Ppp2r1b, Serine/threonine-protein phosphatase 2A 65 kDa regulatory subunit A beta isoform, Mus musculus [Q7TNP2]

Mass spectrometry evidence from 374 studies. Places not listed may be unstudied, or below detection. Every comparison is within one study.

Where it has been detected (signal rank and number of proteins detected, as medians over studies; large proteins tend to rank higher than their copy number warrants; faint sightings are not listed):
spermatocytes: rank 590 of 7000 (1 study)
round spermatids: rank 590 of 6100 (2 studies, 520 to 660)
anterior presomitic mesoderm: rank 700 of 7500 (1 study)
somites: rank 730 of 7500 (1 study)
embryo: rank 670 of 5700 (1 study)
thoracic aorta: rank 790 of 7900 (1 study)
posterior presomitic mesoderm: rank 780 of 7400 (1 study)
bone marrow inflammatory monocytes: rank 750 of 6700 (1 study)
spermatogonia: rank 720 of 5900 (2 studies, 550 to 900)
head: rank 790 of 5800 (1 study)
embryonic cerebral cortex: rank 820 of 6200 (2 studies, 560 to 1100)
kidney glomerulus: rank 1000 of 8800 (1 study)
plantaris muscle: rank 200 of 300 (1 study)
blood progenitor cells: rank 1100 of 8300 (1 study)
embryo head: rank 1100 of 7400 (1 study)
reticulocytes: rank 570 of 2000 (1 study)
gastruloids: rank 910 of 5000 (1 study)
Th2 cells: rank 1100 of 7200 (2 studies, 1100 to 1200)
testis: rank 1000 of 5500 (8 studies, middle half 830 to 1300)
retinal progenitor cells: rank 1000 of 4700 (1 study)
AML cells: rank 1100 of 5600 (1 study)
colon (Mus musculus with Citrobacter rodentium): rank 1000 of 4700 (1 study)
Ba/F3 cells: rank 1100 of 4900 (3 studies, 960 to 1300)
pancreatic epithelial cells: rank 1100 of 5400 (1 study)
skin: rank 1200 of 5100 (2 studies, 580 to 1800)
ML-1 cells: rank 1500 of 7000 (1 study)
activated CD4+ T cells: rank 1200 of 4600 (2 studies, 730 to 1700)
naive CD4+ T cells: rank 1100 of 3500 (4 studies, 800 to 1800)
3T3-L1 adipocytes: rank 990 of 3000 (1 study)
pancreatic islets: rank 1700 of 8400 (3 studies, 900 to 3200)
hematopoietic progenitor cells: rank 1500 of 6600 (1 study)
cytotoxic T cells: rank 1500 of 6600 (5 studies, 1000 to 2000)
NCU10K cells: rank 1100 of 3600 (1 study)
Hoxb8 progenitor cells: rank 1300 of 4800 (1 study)
subcutaneous adipose tissue: rank 1500 of 6200 (2 studies, 1100 to 1800)
embryonic stem cells: rank 1300 of 4900 (26 studies, middle half 960 to 1600)
neocortex: rank 1400 of 5100 (1 study)
BV-2 cells: rank 1500 of 6200 (3 studies, 950 to 3200)
Pfa1 cells: rank 1200 of 4100 (1 study)
gonadal adipose tissue: rank 1600 of 6400 (1 study)
pancreatic cancer organoids: rank 1400 of 5100 (1 study)
neuroblastoma tumor: rank 1800 of 8200 (2 studies, 680 to 3000)
neural stem cells: rank 1300 of 4000 (3 studies, 860 to 1800)
LM3 cells: rank 1500 of 5800 (1 study)
NIH-3T3 cells: rank 1500 of 5700 (5 studies, 980 to 2500)
gonadal white adipocytes: rank 1800 of 7600 (1 study)
LLC cells: rank 1600 of 5500 (1 study)
CGR8 cells: rank 1700 of 6000 (1 study)
preCFU-E bone marrow progenitors: rank 1400 of 4400 (1 study)
adipose tissue: rank 1700 of 6500 (1 study)
Hepa 1-6 cells: rank 1900 of 7800 (1 study)
nucleus accumbens: rank 840 of 1500 (1 study)
subcutaneous white adipose tissue: rank 1700 of 6100 (3 studies, 1700 to 2000)
epididymal white adipose tissue: rank 1600 of 5500 (4 studies, 1600 to 1700)
γδT17 cells: rank 1700 of 6100 (1 study)
neural progenitor cells: rank 1500 of 4600 (2 studies, 1500 to 1600)
bEnd.3 cells: rank 1600 of 5300 (2 studies, 1100 to 2200)
activated B cells: rank 2000 of 7800 (2 studies, 1800 to 2100)
thymus: rank 2000 of 7800 (3 studies, 1900 to 2700)
gastric epithelial cells: rank 1500 of 4400 (1 study)
CD8+ T cells: rank 1900 of 6500 (14 studies, middle half 1400 to 2100)
C2C12 cells: rank 2000 of 7200 (1 study)
B16-F10 cells: rank 2000 of 7400 (1 study)
muscle satellite cells: rank 1200 of 2700 (1 study)
activated splenocytes: rank 1700 of 5000 (1 study)
CLU177 cells: rank 1500 of 4100 (1 study)
primary myoblasts: rank 1700 of 5000 (2 studies, 1100 to 2300)
pluripotent stem cells: rank 2000 of 7000 (1 study)
lung tumor-derived cells: rank 1100 of 2000 (1 study)
blood myeloid cells: rank 1900 of 6000 (1 study)
T-cell blasts: rank 1600 of 4100 (1 study)
leukemia stem cells: rank 1900 of 6100 (2 studies, 1800 to 2000)
fibroblasts: rank 2000 of 6400 (2 studies, 1200 to 2700)
granulosa cells: rank 1400 of 3200 (1 study)
pre-B cells: rank 1400 of 3000 (2 studies, 1300 to 1500)
iKras PDAC cells: rank 1800 of 5100 (1 study)
MPC3 cells: rank 1300 of 2500 (1 study)
spleen T cells: rank 1500 of 3300 (1 study)
ovary: rank 2200 of 6900 (2 studies, 760 to 3600)
hippocampus: rank 2100 of 6600 (7 studies, 180 to 5600)
preMegE bone marrow progenitors: rank 1700 of 4200 (1 study)
natural killer cells: rank 1800 of 4600 (1 study)
visceral adipose tissue: rank 2100 of 6300 (2 studies, 1500 to 2700)
bone marrow: rank 1800 of 4400 (4 studies, 1200 to 3200)
calvarial osteoblasts: rank 1900 of 4800 (1 study)
primary neurons: rank 2600 of 9200 (1 study)
bone marrow pro/pre-B cells: rank 1800 of 4200 (1 study)
B cells: rank 2300 of 6800 (2 studies, 1400 to 3100)
immortalized macrophages: rank 2000 of 4900 (1 study)
brown adipose tissue: rank 1900 of 4500 (10 studies, middle half 1300 to 2400)
CD4+ T cells: rank 2300 of 6600 (8 studies, middle half 2000 to 2500)
AML12 cells: rank 1800 of 4100 (3 studies, 1700 to 2800)
mammary tumor cells: rank 1500 of 2700 (1 study)
cardiac endothelial cells: rank 1300 of 2100 (1 study)
bone marrow-derived macrophages: rank 2300 of 6400 (4 studies, 1000 to 4000)
B16 cells: rank 2200 of 5600 (1 study)
embryonic fibroblasts: rank 2200 of 5500 (21 studies, middle half 1500 to 2500)
bone marrow monocytes: rank 1900 of 4100 (1 study)
lymph node T cells: rank 2400 of 7000 (1 study)
spleen: rank 2400 of 6600 (11 studies, middle half 1800 to 3100)
E0771 cells: rank 2300 of 6000 (1 study)
MutuDC cells: rank 2400 of 6400 (1 study)
mIMCD-3 cells: rank 2100 of 5100 (2 studies, 1900 to 2400)
GT1-7 cells: rank 1800 of 3700 (1 study)
cortical GFP-negative cells: rank 1900 of 3900 (2 studies, 1600 to 2300)
spinal cord macrophages: rank 2800 of 8400 (1 study)
Th17 cells: rank 2100 of 4600 (2 studies, 1600 to 2600)
Hoxb8-derived neutrophils: rank 1900 of 3900 (1 study)
blastocyst: rank 2100 of 4400 (3 studies, 680 to 2700)
alveolar macrophages: rank 2000 of 4000 (1 study)
cortical neurons (Mus musculus with West Nile virus): rank 2200 of 4800 (1 study)
lung adenocarcinoma cells: rank 2400 of 5500 (1 study)
N9 microglia: rank 2500 of 6300 (1 study)
T cells: rank 2500 of 6100 (3 studies, 2300 to 2800)
paw skin: rank 2700 of 6900 (2 studies, 2500 to 2900)
right ventricle: rank 2300 of 4900 (1 study)
naive CD8+ T cells: rank 2200 of 4700 (2 studies, 2100 to 2400)
cortical astrocytes: rank 2600 of 6500 (1 study)
preosteoclasts: rank 2400 of 5600 (1 study)
Hoxb8-FL cells: rank 1700 of 2600 (1 study)
podocytes: rank 2800 of 7400 (1 study)
left ventricle: rank 2300 of 4800 (1 study)
small cell lung cancer cells: rank 2500 of 5700 (1 study)
pericytes: rank 2400 of 5000 (1 study)
RAW264.7 cells (Mus musculus with Streptococcus suis): rank 1800 of 2800 (1 study)
immortalized bone marrow-derived macrophages: rank 2300 of 4400 (5 studies, 1700 to 3200)
kidney medullary cells: rank 2200 of 4200 (1 study)
NSC-34 cells: rank 2700 of 6300 (1 study)
bone marrow neutrophils: rank 2200 of 3800 (2 studies, 2000 to 2300)
spinal cord stem cell cultures: rank 2500 of 4900 (1 study)
heart: rank 2400 of 4700 (3 studies, 1200 to 3200)
brain: rank 3200 of 8300 (5 studies, 390 to 6400)
muscle stem cells: rank 2900 of 6900 (1 study)
KPK cells: rank 2200 of 3700 (1 study)
Pfa1 embryonic fibroblasts: rank 1900 of 2800 (1 study)
sperm: rank 2400 of 4600 (2 studies, 2200 to 2700)
tenocytes: rank 2800 of 6200 (1 study)
pancreatic cancer cells: rank 3000 of 7100 (1 study)
lung neutrophils: rank 2300 of 4200 (1 study)
pancreas: rank 2700 of 5300 (2 studies, 1100 to 4200)
MH22a cells: rank 2900 of 6300 (1 study)
lung: rank 3200 of 7400 (8 studies, middle half 3000 to 4300)
primary hepatocytes: rank 2600 of 4900 (2 studies, 2000 to 3200)
lung fibroblasts: rank 3200 of 7100 (1 study)
marginal zone B cells: rank 2700 of 4900 (1 study)
splenic marginal zone B cells: rank 2700 of 4900 (1 study)
J774A.1 cells: rank 3000 of 5900 (1 study)
Neuro-2a cells: rank 3300 of 7200 (2 studies, 2600 to 4000)
skeletal muscle: rank 3000 of 5900 (2 studies, 880 to 5100)
intestinal organoids: rank 2800 of 5300 (2 studies, 2100 to 3600)
small intestine: rank 3300 of 6900 (1 study)
jejunum: rank 3200 of 6700 (2 studies, 2200 to 4200)
Hoxb8-derived macrophages: rank 2600 of 4300 (1 study)
cancer-associated fibroblasts: rank 3000 of 5500 (1 study)
KP-1 cells: rank 2500 of 3600 (1 study)
RAW264.7 cells: rank 3000 of 5300 (3 studies, 2600 to 3100)
fetal liver HSPCs: rank 2600 of 3800 (1 study)
mast cells: rank 3400 of 6600 (1 study)
calvaria: rank 2800 of 4600 (1 study)
induced regulatory T cells: rank 2600 of 3800 (1 study)
frontal cortex: rank 2800 of 4200 (1 study)
forearm bone: rank 3400 of 6400 (1 study)
spleen B cells: rank 3300 of 5900 (2 studies, 3200 to 3400)
microglia: rank 3500 of 6500 (4 studies, 1300 to 4000)
BMA3.1A7 cells: rank 3200 of 5500 (1 study)
spinal cord neural stem cells: rank 3200 of 5400 (1 study)
MEF cells: rank 3100 of 5100 (1 study)
liver: rank 3500 of 6400 (31 studies, middle half 2600 to 4100)
colon epithelial cells: rank 3700 of 6800 (3 studies, 1100 to 4500)
liver endothelial cells: rank 2800 of 4100 (1 study)
femur: rank 3500 of 6200 (1 study)
mini-oocytes: rank 3500 of 6000 (1 study)
pelvis: rank 3500 of 6100 (1 study)
hypothalamus: rank 3700 of 6300 (1 study)
cultured microglia: rank 3900 of 7000 (1 study)
IMG microglial cells: rank 4200 of 8100 (1 study)
liver sinusoidal endothelial cells: rank 3800 of 6500 (1 study)
brain endothelial cells: rank 4100 of 7200 (1 study)
cortical neurons: rank 3800 of 6000 (5 studies, 1700 to 4800)
intestine: rank 4300 of 7800 (2 studies, 4100 to 4500)
cardiac outflow tract: rank 3900 of 6200 (1 study)
glomeruli: rank 4800 of 9700 (1 study)
colon: rank 4600 of 8800 (3 studies, 4000 to 5900)
splenic red pulp macrophages: rank 4000 of 6400 (1 study)
hepatoma cells: rank 4600 of 8600 (1 study)
stomach: rank 4400 of 7700 (3 studies, 3200 to 4500)
MIN6 cells: rank 4600 of 8300 (1 study)
kidney: rank 3900 of 5900 (9 studies, middle half 2900 to 4200)
sciatic nerve: rank 4200 of 6700 (2 studies, 4100 to 4400)
ileum: rank 4100 of 6100 (1 study)
peritoneal macrophages: rank 4300 of 6800 (1 study)
diaphragm: rank 4200 of 6100 (1 study)
kidney tubules: rank 4500 of 6600 (1 study)
hippocampal neurons: rank 5000 of 8000 (1 study)
thalamus: rank 5500 of 8800 (1 study)
large intestine: rank 5100 of 7300 (1 study)

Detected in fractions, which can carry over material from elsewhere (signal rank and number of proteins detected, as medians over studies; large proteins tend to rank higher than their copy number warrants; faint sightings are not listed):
striatum, synaptosomes: rank 280 of 7800 (1 study)
cultured cancer cell lines, extracellular vesicles: rank 360 of 1400 (1 study)
bone marrow neutrophils, neutrophil extracellular traps (Mus musculus with SFTS virus): rank 790 of 4200 (1 study)
bone marrow neutrophils, neutrophil extracellular traps: rank 920 of 4600 (1 study)
embryonic stem cells, cytosol: rank 820 of 3300 (1 study)
bone marrow, cytoplasm: rank 1300 of 7300 (1 study)
mesothelial cells, cytosol: rank 1000 of 4200 (1 study)
C2C12 cells, cytoplasm: rank 1400 of 6900 (1 study)
embryonic stem cells, nucleus: rank 1300 of 5400 (2 studies, 920 to 1700)
stem cells, chromatin: rank 1200 of 4300 (1 study)
small intestinal epithelial cells, cytosol: rank 1400 of 4900 (1 study)
bone marrow, membranes: rank 2000 of 8900 (1 study)
C2C12 cells, nucleus: rank 1600 of 5800 (1 study)

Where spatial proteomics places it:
cytosol: E14TG2a cells

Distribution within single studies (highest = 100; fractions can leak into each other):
BV-2 cells 100, cultured microglia 45, microglia 43
kidney 100, liver 88, brain 49
gonadal adipose tissue 100, subcutaneous white adipose tissue 92, spleen 42, lung 39, down to brain 10
paw skin 100, sciatic nerve 38, dorsal spinal cord 16, dorsal root ganglion 15
fractions of neural stem cells: cytosol 100, whole 56, nucleus 30

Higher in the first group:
primary B cells from mouse lymph nodes, activated in culture | LPS + IL-4 stimulation vs naive | 2.6-fold (n=3)
primary B cells from mouse lymph nodes | activated vs naive | 2-fold (n=3)
CD19+ B cells sorted from lymph nodes of adult C57BL/6 mice | LPS and IL-4 (24 h) vs naive | 1.9-fold (n=3)
B cells purified from lymph nodes of adult C57BL/6 mice | anti-CD40 + IL-4 (40 h) vs naive | 1.7-fold (n=3)
B cells purified from lymph nodes of adult C57BL/6 mice | anti-IgM + anti-CD40 (40 h) vs naive | 1.6-fold (n=3)
B cells purified from lymph nodes of adult C57BL/6 mice | anti-IgM + anti-CD40 + IL-4 (40 h) vs naive | 2.2-fold (n=3)
B cells purified from lymph nodes of adult C57BL/6 mice | anti-IgM + IL-4 (40 h) vs naive | 2.5-fold (n=3)
CD8+ T cells from wild-type mice | CD3/CD28 stimulation for 48 h vs not stimulated, Foxk1 knockout | 1.7-fold (n=4)
decellularized extracellular matrix of colon from mice | DSS colitis day 10 vs healthy | 2.3-fold (n=5)
mouse embryonic fibroblasts and early iPSC colonies during reprogramming with Yamanaka factors | day 3 vs day 0 of reprogramming, wild-type | 2.3-fold (n=3)
mouse embryonic fibroblasts and early iPSC colonies during reprogramming with Yamanaka factors | day 3 vs day 0 of reprogramming, CYLD-deficient | 2.6-fold (n=3)
mouse embryonic stem cells (E14TG2a) differentiated towards epiblast-like cells | 48 h of epiblast-like cell induction vs untreated | 1.9-fold (n=4)
mouse embryonic stem cells (E14TG2a) differentiated towards epiblast-like cells | 72 h of epiblast-like cell induction vs untreated | 1.7-fold (n=4)
immortalized mouse macrophages with CRISPR MARCKS knockout | LPS (24 h) vs untreated, in MARCKS knockout cells | 2-fold (n=3)
kidney of adult male C57BL/6 mice | sepsis-associated acute kidney injury vs sepsis without kidney injury, both 24 h after LPS | 2-fold (n=6)
kidney of male mice | ischemia-reperfusion injury vs sham, both on control diet | 1.7-fold (n=3)
liver of mice | partial hepatectomy vs control | 2.1-fold (n=7)
mouse MH22a hepatoma cells | tirapazamine-resistant subline (kept in 5 µM tirapazamine) vs parental line | 1.3-fold (n=3)
oocyte-like cells (mini-oocytes) induced in culture from mouse embryonic stem cells vs fully grown oocytes collected from ovaries of mice | 4F mini-oocytes (day 21) vs in vivo fully grown oocytes | 2.7-fold (n=3)
oocyte-like cells (mini-oocytes) induced in culture from mouse embryonic stem cells vs fully grown oocytes collected from ovaries of mice | 8F mini-oocytes (day 21) vs in vivo fully grown oocytes | 2.5-fold (n=3)
naive CD4+ T cells purified from spleens of mice | 24 h activation with anti-CD3/CD28 vs resting, young mice | 2.1-fold (n=3)
pancreatic islets of female mice | beta-cell Vps41 knockout vs floxed control | 1.6-fold (n=3)
primary hepatocytes isolated from liver of adult male C57BL/6NTac mice and 2D-cultured vs liver of adult male C57BL/6NTac mice | 24 h 2D culture of primary hepatocytes vs whole liver | 2.8-fold (n=8)
right ventricle of mice | Pkp2 conditional knockout vs control | 1.6-fold (n=5)
subcutaneous white adipose tissue of male C57BL/6J mice | cold (5 °C) vs thermoneutral (30 °C), 3 weeks | 1.5-fold (n=5)

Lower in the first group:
3T3-L1 adipocytes differentiated in culture | Lactobacillus reuteri lysate vs untreated, day 8 of differentiation | 1.7-fold (n=4)
primary B cells from mouse lymph nodes, activated in culture | rapamycin vs no rapamycin, both with anti-IgM + anti-CD40 + IL-4 | 2-fold (n=3)
membrane fraction of bone marrow cells from INR leukemic mice co-cultured with bone marrow endothelial cells | Compound 27 Elovl1 inhibitor (7 days) vs vehicle | 1.7-fold (n=3)
C2C12 mouse myoblast cells | Zbed6 knockout vs wild type | 1.6-fold
EpCAM+ colonic epithelial cells sorted from distal colon of C57BL/6 mice | C. rodentium-attached vs non-attached cells, wild-type infection at 6 dpi | 1.5-fold (n=3)
cultured dorsal root ganglion explants of adult wild-type mice | oxaliplatin (50 uM, 48 h) vs vehicle | 1.7-fold (n=4)
cultured dorsal root ganglion explants of adult wild-type mice | oxaliplatin (25 uM, 48 h) vs vehicle | 1.8-fold (n=4)
mouse E14 embryonic stem cells | mTOR inhibitor (48 h) vs untreated | 1.6-fold (n=3)
epididymal visceral white adipose tissue of mice | 4 weeks high-fat diet then 4 weeks chow vs 8 weeks regular chow | 3.4-fold (n=5)
medium conditioned for 24 h by gonadal white adipose tissue adipocytes from high-fat-diet-fed mice | medium from Atg7 knockout adipocytes vs medium from wild type adipocytes, both on high-fat diet | 1.7-fold (n=4)
hippocampus of 10-week-old male mice | CMTR1 conditional knockout (Emx1-Cre) vs wild type | 1.4-fold (n=4)
neutrophils differentiated from mouse Hoxb8 cells for 4 days vs mouse Hoxb8 cell-derived progenitors, before differentiation | day 4 neutrophils vs day 0 progenitors, control cells | 1.6-fold (n=3)
mini-gut organoids grown from mouse Lgr5+ intestinal stem cells in Matrigel | differentiated enterocyte-like state (Wnt inhibition with IWP-2) vs crypt-like state (Wnt stimulation with CHIR99021) | 1.7-fold (n=3)
mini-gut organoids grown in Matrigel from mouse Lgr5+ intestinal stem cells | differentiated (Wnt inhibition, IWP-2) vs crypt-like (Wnt stimulation, CHIR99021) | 1.7-fold (n=3)
cultured primary mouse mast cells | IgE and IL-4 vs untreated | 1.8-fold (n=4)
neocortex lysate of CD-1 mice | E15.5 vs E14 | 1.7-fold (n=3)
neocortex lysate of CD-1 mice | P0 vs E17 | 3.1-fold (n=3)
mouse NIH/3T3 fibroblasts | cycloheximide vs control | 2-fold (n=4)
oocytes isolated from mouse ovaries | postnatal day 5 vs day 2 | 3.4-fold (n=6)
primary myoblasts isolated from mouse gastrocnemius muscle and expanded in culture | ERK inhibitor (24 h) vs DMSO | 3.4-fold (n=3)
spleen of C57BL/6J mice | 4 weeks vs 1 week of age | 1.6-fold (n=10)
spleen of C57BL/6J mice | 8 weeks vs 4 weeks of age | 1.6-fold (n=10)
testis of 11-month-old male mice | human aromatase overexpression (AROM+) vs wild type | 1.6-fold (n=3)
testis of six-week-old male C57 mice | NHWD870 (4 mg/kg, 3 weeks) vs untreated | 1.4-fold (n=3)

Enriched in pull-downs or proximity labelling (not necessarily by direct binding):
Strep-Tactin pull-downs from short-term expanded primary CD4+ T cells of mice | CD5-OST pull-down vs wild-type control pull-down, not stimulated | quantified only in CD5 unstimulated (n=3)
Strep-Tactin pull-downs from short-term expanded primary CD4+ T cells of mice | CD5-OST pull-down vs wild-type control pull-down, anti-CD3 and anti-CD4 stimulation for 30 s | quantified only in CD5 30 s (n=3)
Strep-Tactin pull-downs from short-term expanded primary CD4+ T cells of mice | CD5-OST pull-down vs wild-type control pull-down, anti-CD3 and anti-CD4 stimulation for 300 s | quantified only in CD5 300 s (n=3)
anti-FLAG pull-downs from Atg7 knockout mouse embryonic fibroblasts | ATG7(1) pull-down vs empty vector pull-down | 2.6-fold (n=3)
anti-FLAG pull-downs from Atg7 knockout mouse embryonic fibroblasts | ATG7(2) pull-down vs empty vector pull-down | 2.3-fold (n=3)

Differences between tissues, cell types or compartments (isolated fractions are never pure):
Mus musculus | GFP-positive interneurons vs GFP-negative cells, both sham | 2.4-fold lower (n=6)
Mus musculus | distal vs proximal colon epithelium | quantified only in distal colon (n=4)
Mus musculus | kidney vs brain | 2-fold higher (n=2)
Mus musculus | liver vs brain | 1.8-fold higher (n=2)
mouse neural stem cells | nucleus vs whole cell input | 1.9-fold lower (n=4)
mouse neural stem cells | nucleus vs cytosol | 3.4-fold lower (n=4)
Mus musculus | pDC vs cDC1 | 2.3-fold higher (n=4)
Mus musculus T-cell blasts | TIS vs parental cell lysate | 2.6-fold higher (n=3)